Irag1 – Inositol 1,4,5-triphosphate receptor associated 1 in Mus musculus [Q9WUX5]

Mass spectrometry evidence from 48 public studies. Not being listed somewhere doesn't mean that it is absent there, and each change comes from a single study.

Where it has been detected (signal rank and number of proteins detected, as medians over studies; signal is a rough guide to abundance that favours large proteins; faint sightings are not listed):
- intestinal smooth muscle  no. 68 of 960 (1 study)
- aortic root  no. 570 of 2400 (1 study)
- aortic arch  no. 670 of 1900 (2 studies, 630 to 710)
- aorta  no. 1200 of 4400 (3 studies, 1000 to 1300)
- intestinal crypt (Paneth cell-enriched)  no. 550 of 1000 (1 study)
- mesangial cells  no. 1100 of 3500 (1 study)
- mast cells  no. 1500 of 6600 (1 study)
- thoracic aorta  no. 1800 of 7900 (1 study)
- small intestine  no. 1700 of 6000 (2 studies, 770 to 2700)
- small mesenteric artery  no. 750 of 1100 (1 study)
- superior mesenteric artery  no. 1200 of 2400 (1 study)
- glomeruli  no. 2500 of 9700 (1 study)
- Ba/F3 cells  no. 2200 of 5700 (1 study)
- cortical GFP-negative cells  no. 2200 of 4700 (1 study)
- kidney glomerulus  no. 3700 of 8800 (1 study)
- large intestine  no. 3400 of 7300 (1 study)
- colon  no. 3600 of 8200 (4 studies, 1500 to 5300)
- glomerulus  no. 3100 of 6300 (3 studies, 2900 to 5200)
- cecum  no. 2600 of 4200 (1 study)
- forebrain  no. 3600 of 7600 (1 study)
- heart  no. 3300 of 6200 (2 studies, 2000 to 4500)
- circle of Willis  no. 2700 of 4000 (1 study)
- intestine  no. 3800 of 7800 (2 studies, 3600 to 4100)
- brain endothelial cells  no. 3300 of 5500 (1 study)
- stomach  no. 3900 of 7700 (3 studies, 2700 to 4600)
- colon (Mus musculus with Citrobacter rodentium)  no. 3200 of 4700 (1 study)
- ovary  no. 3900 of 6900 (2 studies, 3300 to 4600)
- lung  no. 4700 of 9100 (3 studies, 3500 to 5400)
- spleen  no. 4700 of 8200 (6 studies, 3300 to 5800)
- embryonic fibroblasts  no. 5000 of 9000 (1 study)
- kidney  no. 5800 of 8600 (2 studies, 4500 to 7000)
- thalamus  no. 6100 of 8800 (1 study)

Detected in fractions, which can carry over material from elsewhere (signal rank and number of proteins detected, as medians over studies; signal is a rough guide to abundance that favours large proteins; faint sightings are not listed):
- urinary bladder, integral membranes  no. 200 of 1800 (1 study)

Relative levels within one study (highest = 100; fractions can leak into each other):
- mesangial cells 100
- intestinal smooth muscle 100, intestinal villus 7, intestinal crypt (Paneth cell-enriched) 7
- stomach 100, small intestine 87, large intestine 72, spleen 55, down to gonadal adipose tissue 23

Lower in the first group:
- LmnaG609G/G609G progeria (Mmp13+/+) vs wild type — aortic arch of 10-week-old mice (formalin-fixed, paraffin-embedded) — 1.5× (n=5)
- DSS colitis day 10 vs healthy — decellularized extracellular matrix of colon from mice — 2× (n=5)
- Slc6a6 (TauT) knockout vs wild type — Lin-negative leukemia stem cells sorted from spleens of leukemic mice — 13× (n=5)
- IgE and IL-33 vs untreated — cultured primary mouse mast cells — 2.2× (n=4)
- IL-4 and IL-33 vs untreated — cultured primary mouse mast cells — 1.9× (n=4)
- IgE, IL-4 and IL-33 vs untreated — cultured primary mouse mast cells — 2.7× (n=4)
- smooth muscle-specific LRP1 knockout vs wild type — superior mesenteric artery of 14-week-old mice — 1.6× (n=4)

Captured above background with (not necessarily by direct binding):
- BIN1 isoform 1-TurboID vs cytosolic TurboID proximity labeling — streptavidin pull-downs of TurboID-biotinylated proteins from mouse N2a neuroblastoma cells stably expressing TurboID, labelled with 50 µM biotin for 30 min — 2.1× (n=3)

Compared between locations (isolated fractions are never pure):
- GFP-positive interneurons vs GFP-negative cells, both sham — Mus musculus — 2.3× higher (n=6)
- crypt region (Paneth cell-enriched) vs smooth muscle — laser-capture microdissected regions of mouse small intestine — 12× lower (n=3)
- lung vs liver, ZT7 — Mus musculus nuclear extract — 6.5× higher (n=3)
- lung vs liver, ZT10 — Mus musculus nuclear extract — 24× higher (n=3)
- mesangial cells vs endothelial cells — Mus musculus — quantified only in mesangial (n=5)

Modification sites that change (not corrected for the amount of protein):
- S345 phosphorylation (Q9WUX5): Ybx1 shRNA knockdown vs non-targeting shRNA — mouse Ba/F3 pro-B cells expressing JAK2 V617F — 1.6× lower (n=4)
- S382 phosphorylation (Q9WUX5): EPO vs untreated, wild-type JAK2 — mouse Ba/F3 pro-B cells expressing JAK2 — 3.5× higher (n=4)
- S382 phosphorylation (Q9WUX5): ruxolitinib and EPO vs EPO alone, wild-type JAK2 — mouse Ba/F3 pro-B cells expressing JAK2 — 5.5× lower (n=4)
- S386 phosphorylation (Q9WUX5): ruxolitinib and EPO vs EPO alone, wild-type JAK2 — mouse Ba/F3 pro-B cells expressing JAK2 — 2.7× lower (n=4)
- S471 phosphorylation (Q9WUX5): ruxolitinib and EPO vs EPO alone, wild-type JAK2 — mouse Ba/F3 pro-B cells expressing JAK2 — quantified only in WT RUX+EPO (n=4)